# Deoxyhypusine synthase (Fjoh_2810) in Flavobacterium johnsoniae

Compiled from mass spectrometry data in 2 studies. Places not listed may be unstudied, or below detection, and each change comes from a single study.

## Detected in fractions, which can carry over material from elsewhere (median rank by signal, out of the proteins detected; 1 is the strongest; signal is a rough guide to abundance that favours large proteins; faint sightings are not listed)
• cultured cells, soluble fraction [no. 180 of 2400 (1 study)]
• cultured cells, culture medium [no. 160 of 1200 (1 study)]
• cultured cells, membranes [no. 310 of 1600 (1 study)]